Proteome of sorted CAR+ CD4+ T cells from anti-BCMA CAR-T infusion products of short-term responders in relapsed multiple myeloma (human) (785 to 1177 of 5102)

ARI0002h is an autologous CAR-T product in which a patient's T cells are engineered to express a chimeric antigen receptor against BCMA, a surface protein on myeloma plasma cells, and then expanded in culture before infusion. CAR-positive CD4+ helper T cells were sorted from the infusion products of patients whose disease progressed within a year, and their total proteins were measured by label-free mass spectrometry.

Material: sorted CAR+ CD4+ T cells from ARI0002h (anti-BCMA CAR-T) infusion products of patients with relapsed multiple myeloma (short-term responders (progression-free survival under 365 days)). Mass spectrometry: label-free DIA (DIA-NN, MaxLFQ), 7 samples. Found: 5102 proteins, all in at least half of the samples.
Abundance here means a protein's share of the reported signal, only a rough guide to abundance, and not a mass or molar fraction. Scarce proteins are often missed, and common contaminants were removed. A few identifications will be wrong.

785. CHCHD3 [Q9NX63] — 0.018%
786. RPA2 [P15927] — 0.018%
787. SNRPGP15/SNRPG [A8MWD9] — 0.018%
788. PTPN1 [P18031] — 0.018%
789. SLC25A6 [P12236] — 0.018%
790. FKBP5 [Q13451] — 0.018%
791. PFKL [P17858] — 0.018%
792. SNRNP70 [P08621] — 0.018%
793. RARS1 [P54136] — 0.018%
794. PSMD8 [P48556] — 0.018%
795. NIPSNAP2 [O75323] — 0.018%
796. MTCH2 [Q9Y6C9] — 0.018%
797. UBE2K [P61086] — 0.018%
798. LTA4H [P09960] — 0.017%
799. CAPZA2 [P47755] — 0.017%
800. SUCLG2 [Q96I99] — 0.017%
801. BDH1 [Q02338] — 0.017%
802. EIF3D [O15371] — 0.017%
803. MYDGF [Q969H8] — 0.017%
804. UBE2M [P61081] — 0.017%
805. AP1B1 [Q10567] — 0.017%
806. U2AF1 [Q01081] — 0.017%
807. LASP1 [Q14847] — 0.017%
808. CYCS [P99999] — 0.017%
809. SIGMAR1 [Q99720] — 0.017%
810. PSPC1 [Q8WXF1] — 0.017%
811. COPB2 [P35606] — 0.017%
812. PSMD3 [O43242] — 0.017%
813. RBX1 [P62877] — 0.017%
814. CAPN1 [P07384] — 0.017%
815. PPID [Q08752] — 0.017%
816. SEPTIN7 [Q16181] — 0.017%
817. PPP1CB [P62140] — 0.017%
818. RPS17 [P08708] — 0.017%
819. SEPTIN6 [Q14141] — 0.017%
820. TSFM [P43897] — 0.017%
821. GOT1 [P17174] — 0.017%
822. NCKAP1L [P55160] — 0.017%
823. SAMM50 [Q9Y512] — 0.017%
824. HLA-DMB [P28068] — 0.017%
825. GGH [Q92820] — 0.017%
826. RAB33B [Q9H082] — 0.017%
827. ATP2A3 [Q93084] — 0.017%
828. RCOR3 [Q9P2K3] — 0.017%
829. DYNC1H1 [Q14204] — 0.017%
830. PGRMC2 [O15173] — 0.017%
831. NDUFB3 [O43676] — 0.017%
832. SYNCRIP [O60506] — 0.016%
833. RNPS1 [Q15287] — 0.016%
834. MIF [P14174] — 0.016%
835. PRKCH [P24723] — 0.016%
836. SELPLG [Q14242] — 0.016%
837. SCAMP2 [O15127] — 0.016%
838. AP2M1 [Q96CW1] — 0.016%
839. SNRPA1 [P09661] — 0.016%
840. TES [Q9UGI8] — 0.016%
841. FUS [P35637] — 0.016%
842. EMG1 [Q92979] — 0.016%
843. TMX3 [Q96JJ7] — 0.016%
844. RANGAP1 [P46060] — 0.016%
845. SPTLC1 [O15269] — 0.016%
846. DHRS7 [Q9Y394] — 0.016%
847. BSG [P35613] — 0.016%
848. NDUFS2 [O75306] — 0.016%
849. PSMD12 [O00232] — 0.016%
850. RFC2 [P35250] — 0.016%
851. SMU1 [Q2TAY7] — 0.016%
852. DNAJB11 [Q9UBS4] — 0.016%
853. HNRNPR [O43390] — 0.016%
854. ADSL [P30566] — 0.016%
855. SF3B6 [Q9Y3B4] — 0.016%
856. SUCLA2 [Q9P2R7] — 0.016%
857. FLOT1 [O75955] — 0.016%
858. LIMA1 [Q9UHB6] — 0.016%
859. NUP85 [Q9BW27] — 0.016%
860. RFC4 [P35249] — 0.016%
861. RANBP2 [P49792] — 0.016%
862. PSAT1 [Q9Y617] — 0.016%
863. TMCO1 [Q9UM00] — 0.016%
864. UQCRB [P14927] — 0.016%
865. LSS [P48449] — 0.016%
866. LSP1 [P33241] — 0.016%
867. CBX5 [P45973] — 0.016%
868. GBP1 [P32455] — 0.016%
869. RAE1 [P78406] — 0.016%
870. TNFAIP8 [O95379] — 0.016%
871. BRI3BP [Q8WY22] — 0.016%
872. GTF2H2/GTF2H2C [Q13888] — 0.016%
873. SCAMP3 [O14828] — 0.016%
874. FARSB [Q9NSD9] — 0.016%
875. PRKAR1A [P10644] — 0.016%
876. KCNAB2 [Q13303] — 0.016%
877. CORO7 [P57737] — 0.015%
878. H1-10 [Q92522] — 0.015%
879. NOP56 [O00567] — 0.015%
880. HSD17B4 [P51659] — 0.015%
881. LUC7L2 [Q9Y383] — 0.015%
882. ACAD9 [Q9H845] — 0.015%
883. HEXB [P07686] — 0.015%
884. GIMAP4 [Q9NUV9] — 0.015%
885. EHD1 [Q9H4M9] — 0.015%
886. OCIAD1 [Q9NX40] — 0.015%
887. ANXA4 [P09525] — 0.015%
888. KHDRBS1 [Q07666] — 0.015%
889. TBCA [O75347] — 0.015%
890. GRPEL1 [Q9HAV7] — 0.015%
891. UBL5 [Q9BZL1] — 0.015%
892. ADH5 [P11766] — 0.015%
893. GRK2 [P25098] — 0.015%
894. DSTN [P60981] — 0.015%
895. FAH [P16930] — 0.015%
896. EEF1B2 [P24534] — 0.015%
897. SPCS1 [Q9Y6A9] — 0.015%
898. EHD4 [Q9H223] — 0.015%
899. PHKA2 [P46019] — 0.015%
900. SFSWAP [Q12872] — 0.015%
901. FAS [P25445] — 0.015%
902. GALM [Q96C23] — 0.015%
903. EIF2S2 [P20042] — 0.015%
904. TUT4 [Q5TAX3] — 0.015%
905. RTCB [Q9Y3I0] — 0.015%
906. PAM16 [Q9Y3D7] — 0.015%
907. DIABLO [Q9NR28] — 0.015%
908. COX20 [Q5RI15] — 0.015%
909. EPRS1 [P07814] — 0.015%
910. DDX6 [P26196] — 0.015%
911. FAM120A [Q9NZB2] — 0.015%
912. PSMD7 [P51665] — 0.015%
913. MAPK1 [P28482] — 0.015%
914. H2BC11 [P06899] — 0.015%
915. DDT [P30046] — 0.015%
916. PYCR2 [Q96C36] — 0.015%
917. RBM39 [Q14498] — 0.015%
918. NUDT5 [Q9UKK9] — 0.015%
919. GSS [P48637] — 0.014%
920. SRP9 [P49458] — 0.014%
921. CLPP [Q16740] — 0.014%
922. CLTA [P09496] — 0.014%
923. SLIRP [Q9GZT3] — 0.014%
924. THRAP3 [Q9Y2W1] — 0.014%
925. RFC3 [P40938] — 0.014%
926. DAPP1 [Q9UN19] — 0.014%
927. DNAJA2 [O60884] — 0.014%
928. IARS2 [Q9NSE4] — 0.014%
929. ARHGAP25 [P42331] — 0.014%
930. VPS35 [Q96QK1] — 0.014%
931. MAP2K1 [Q02750] — 0.014%
932. NIBAN1 [Q9BZQ8] — 0.014%
933. PPP2CA [P67775] — 0.014%
934. CTBP1 [Q13363] — 0.014%
935. IST1 [P53990] — 0.014%
936. NARS1 [O43776] — 0.014%
937. ZC3HAV1 [Q7Z2W4] — 0.014%
938. KPNA3 [O00505] — 0.014%
939. SLC1A5 [Q15758] — 0.014%
940. OLA1 [Q9NTK5] — 0.014%
941. PLGRKT [Q9HBL7] — 0.014%
942. IDH1 [O75874] — 0.014%
943. HDGF [P51858] — 0.014%
944. EFHD2 [Q96C19] — 0.014%
945. GRSF1 [Q12849] — 0.014%
946. ELOB [Q15370] — 0.014%
947. TOMM40 [O96008] — 0.014%
948. TM9SF2 [Q99805] — 0.014%
949. MANF [P55145] — 0.014%
950. VRK1 [Q99986] — 0.014%
951. UGGT1 [Q9NYU2] — 0.014%
952. SCD [O00767] — 0.014%
953. GDI1 [P31150] — 0.014%
954. DLAT [P10515] — 0.014%
955. CD53 [P19397] — 0.014%
956. CHTOP [Q9Y3Y2] — 0.014%
957. DBNL [Q9UJU6] — 0.014%
958. HAT1 [O14929] — 0.014%
959. U2AF2 [P26368] — 0.014%
960. CTPS1 [P17812] — 0.014%
961. ADA [P00813] — 0.014%
962. MTPN [P58546] — 0.014%
963. PCMT1 [P22061] — 0.014%
964. AKR1B1 [P15121] — 0.014%
965. NSDHL [Q15738] — 0.014%
966. TXNRD1 [Q16881] — 0.014%
967. C1QBP [Q07021] — 0.014%
968. RIOX2 [Q8IUF8] — 0.014%
969. RAD21 [O60216] — 0.014%
970. PIP4K2A [P48426] — 0.014%
971. GMIP [Q9P107] — 0.014%
972. MCTS1 [Q9ULC4] — 0.014%
973. PHF5A [Q7RTV0] — 0.014%
974. LSM2 [Q9Y333] — 0.014%
975. CBR3 [O75828] — 0.014%
976. SUGT1 [Q9Y2Z0] — 0.014%
977. PRPF6 [O94906] — 0.014%
978. NDUFB4 [O95168] — 0.014%
979. USP7 [Q93009] — 0.014%
980. BLVRA [P53004] — 0.014%
981. LYPLA1 [O75608] — 0.013%
982. HLA-DQA1 [P01909] — 0.013%
983. UBE2V1 [Q13404] — 0.013%
984. TIAL1 [Q01085] — 0.013%
985. RUNX3 [Q13761] — 0.013%
986. TSN [Q15631] — 0.013%
987. NUP58 [Q9BVL2] — 0.013%
988. IARS1 [P41252] — 0.013%
989. OTUB1 [Q96FW1] — 0.013%
990. TRB [P0DTU4] — 0.013%
991. ICAM3 [P32942] — 0.013%
992. HSDL2 [Q6YN16] — 0.013%
993. PRPF31 [Q8WWY3] — 0.013%
994. RDH11 [Q8TC12] — 0.013%
995. RER1 [O15258] — 0.013%
996. AFG3L2 [Q9Y4W6] — 0.013%
997. IPO5 [O00410] — 0.013%
998. ECHS1 [P30084] — 0.013%
999. RPS27L [Q71UM5] — 0.013%
1000. HNRNPDL [O14979] — 0.013%
1001. KPNA2 [P52292] — 0.013%
1002. HPRT1 [P00492] — 0.013%
1003. SNX1 [Q13596] — 0.013%
1004. PYCARD [Q9ULZ3] — 0.013%
1005. HCLS1 [P14317] — 0.013%
1006. OPA1 [O60313] — 0.013%
1007. PGM2 [Q96G03] — 0.013%
1008. SRP54 [P61011] — 0.013%
1009. BST2 [Q10589] — 0.013%
1010. EIF3K [Q9UBQ5] — 0.013%
1011. BRK1 [Q8WUW1] — 0.013%
1012. UBTF [P17480] — 0.013%
1013. PSMB7 [Q99436] — 0.013%
1014. PRKCA [P17252] — 0.013%
1015. SP140L [Q9H930] — 0.013%
1016. CMAS [Q8NFW8] — 0.013%
1017. SAE1 [Q9UBE0] — 0.013%
1018. OGA [O60502] — 0.013%
1019. SMC3 [Q9UQE7] — 0.013%
1020. LYPLA2 [O95372] — 0.013%
1021. HINT2 [Q9BX68] — 0.013%
1022. AP1M1 [Q9BXS5] — 0.013%
1023. QARS1 [P47897] — 0.013%
1024. PDK3 [Q15120] — 0.013%
1025. BTF3 [P20290] — 0.013%
1026. ARHGAP15 [Q53QZ3] — 0.013%
1027. CYP51A1 [Q16850] — 0.013%
1028. DCPS [Q96C86] — 0.013%
1029. STIM1 [Q13586] — 0.013%
1030. PPIF [P30405] — 0.013%
1031. FAM136A [Q96C01] — 0.013%
1032. PRKACB [P22694] — 0.013%
1033. DDX1 [Q92499] — 0.013%
1034. SRPRA [P08240] — 0.013%
1035. SUMO1 [P63165] — 0.013%
1036. DCTPP1 [Q9H773] — 0.013%
1037. NUDT1 [P36639] — 0.013%
1038. TMEM109 [Q9BVC6] — 0.013%
1039. SLC2A1 [P11166] — 0.013%
1040. EIF3H [O15372] — 0.013%
1041. RBM14 [Q96PK6] — 0.013%
1042. GART [P22102] — 0.013%
1043. STAT3 [P40763] — 0.012%
1044. NDUFB10 [O96000] — 0.012%
1045. RUNX1 [Q01196] — 0.012%
1046. CNBP [P62633] — 0.012%
1047. CYC1 [P08574] — 0.012%
1048. DPP7 [Q9UHL4] — 0.012%
1049. PMPCB [O75439] — 0.012%
1050. RAB4B [P61018] — 0.012%
1051. MPST [P25325] — 0.012%
1052. MAPKAPK3 [Q16644] — 0.012%
1053. XPO1 [O14980] — 0.012%
1054. NFKB1 [P19838] — 0.012%
1055. TMX4 [Q9H1E5] — 0.012%
1056. PABPN1 [Q86U42] — 0.012%
1057. SRP68 [Q9UHB9] — 0.012%
1058. TPT1 [P13693] — 0.012%
1059. PPP1CC [P36873] — 0.012%
1060. PRPSAP2 [O60256] — 0.012%
1061. MARS1 [P56192] — 0.012%
1062. STXBP2 [Q15833] — 0.012%
1063. TYMP [P19971] — 0.012%
1064. RPA1 [P27694] — 0.012%
1065. PSMB3 [P49720] — 0.012%
1066. DCXR [Q7Z4W1] — 0.012%
1067. RAP1B [P61224] — 0.012%
1068. PDCD5 [O14737] — 0.012%
1069. FMNL1 [O95466] — 0.012%
1070. VAMP8 [Q9BV40] — 0.012%
1071. NDUFA5 [Q16718] — 0.012%
1072. UQCRQ [O14949] — 0.012%
1073. TOP1 [P11387] — 0.012%
1074. PPP1R18 [Q6NYC8] — 0.012%
1075. UBE2C [O00762] — 0.012%
1076. DEF6 [Q9H4E7] — 0.012%
1077. SMC2 [O95347] — 0.012%
1078. NDUFA10 [O95299] — 0.012%
1079. XAB2 [Q9HCS7] — 0.012%
1080. MTDH [Q86UE4] — 0.012%
1081. PSMC6 [P62333] — 0.012%
1082. CNP [P09543] — 0.012%
1083. RAB5B [P61020] — 0.012%
1084. OXA1L [Q15070] — 0.012%
1085. STOM [P27105] — 0.012%
1086. NIPSNAP1 [Q9BPW8] — 0.012%
1087. IPO7 [O95373] — 0.012%
1088. TCEA1 [P23193] — 0.012%
1089. PPIL1 [Q9Y3C6] — 0.012%
1090. STRBP [Q96SI9] — 0.012%
1091. PDCD10 [Q9BUL8] — 0.012%
1092. ATP2B4 [P23634] — 0.012%
1093. CAPRIN1 [Q14444] — 0.012%
1094. HACD3 [Q9P035] — 0.012%
1095. NELFCD [Q8IXH7] — 0.012%
1096. GRHPR [Q9UBQ7] — 0.012%
1097. AHNAK [Q09666] — 0.012%
1098. STK4 [Q13043] — 0.012%
1099. PRPF3 [O43395] — 0.012%
1100. NUMA1 [Q14980] — 0.012%
1101. PRPS1 [P60891] — 0.012%
1102. SEPTIN2 [Q15019] — 0.012%
1103. TM9SF3 [Q9HD45] — 0.012%
1104. TYMS [P04818] — 0.012%
1105. RAB43 [Q86YS6] — 0.012%
1106. IMPA1 [P29218] — 0.012%
1107. USP39 [Q53GS9] — 0.012%
1108. NDUFB7 [P17568] — 0.012%
1109. PUF60 [Q9UHX1] — 0.012%
1110. DYNLL2 [Q96FJ2] — 0.012%
1111. ETF1 [P62495] — 0.012%
1112. ARHGAP45 [Q92619] — 0.012%
1113. GHITM [Q9H3K2] — 0.012%
1114. PTBP3 [O95758] — 0.012%
1115. FNBP1 [Q96RU3] — 0.011%
1116. EPB41 [P11171] — 0.011%
1117. NUP133 [Q8WUM0] — 0.011%
1118. DDB2 [Q92466] — 0.011%
1119. NAGK [Q9UJ70] — 0.011%
1120. NOLC1 [Q14978] — 0.011%
1121. TMEM43 [Q9BTV4] — 0.011%
1122. TRAPPC3 [O43617] — 0.011%
1123. PSMD4 [P55036] — 0.011%
1124. TMSB4X [P62328] — 0.011%
1125. RAP1GDS1 [P52306] — 0.011%
1126. VAMP5 [O95183] — 0.011%
1127. CDS2 [O95674] — 0.011%
1128. TIMM44 [O43615] — 0.011%
1129. EIF3A [Q14152] — 0.011%
1130. COA3 [Q9Y2R0] — 0.011%
1131. UFL1 [O94874] — 0.011%
1132. DDX46 [Q7L014] — 0.011%
1133. RPL14 [P50914] — 0.011%
1134. AKAP8 [O43823] — 0.011%
1135. SRRT [Q9BXP5] — 0.011%
1136. SCP2 [P22307] — 0.011%
1137. ABCE1 [P61221] — 0.011%
1138. SUZ12 [Q15022] — 0.011%
1139. PLRG1 [O43660] — 0.011%
1140. MRPS27 [Q92552] — 0.011%
1141. RCC2 [Q9P258] — 0.011%
1142. GMPS [P49915] — 0.011%
1143. HMGCL [P35914] — 0.011%
1144. LGALS9 [O00182] — 0.011%
1145. SERPINB9 [P50453] — 0.011%
1146. UTP20 [O75691] — 0.011%
1147. GTF2I [P78347] — 0.011%
1148. THOC7 [Q6I9Y2] — 0.011%
1149. NCLN [Q969V3] — 0.011%
1150. TRMT10C [Q7L0Y3] — 0.011%
1151. MESD [Q14696] — 0.011%
1152. NDUFA6 [P56556] — 0.011%
1153. RGS10 [O43665] — 0.011%
1154. BAG2 [O95816] — 0.011%
1155. BCAT2 [O15382] — 0.011%
1156. PLPBP [O94903] — 0.011%
1157. SEC62 [Q99442] — 0.011%
1158. PSMD14 [O00487] — 0.011%
1159. TRAF3IP3 [Q9Y228] — 0.011%
1160. GSR [P00390] — 0.011%
1161. INPP5B [P32019] — 0.011%
1162. SEC11C [Q9BY50] — 0.011%
1163. DDX19A [Q9NUU7] — 0.011%
1164. IDH3G [P51553] — 0.011%
1165. TXNDC12 [O95881] — 0.011%
1166. TRMT1L [Q7Z2T5] — 0.011%
1167. CST7 [O76096] — 0.011%
1168. CRYZ [Q08257] — 0.011%
1169. EIF3M [Q7L2H7] — 0.011%
1170. PTGES3 [Q15185] — 0.011%
1171. GPS1 [Q13098] — 0.011%
1172. NANS [Q9NR45] — 0.011%
1173. PSMC4 [P43686] — 0.011%
1174. PIN1 [Q13526] — 0.011%
1175. CDIPT [O14735] — 0.011%
1176. RASAL3 [Q86YV0] — 0.011%
1177. NDUFS7 [O75251] — 0.011%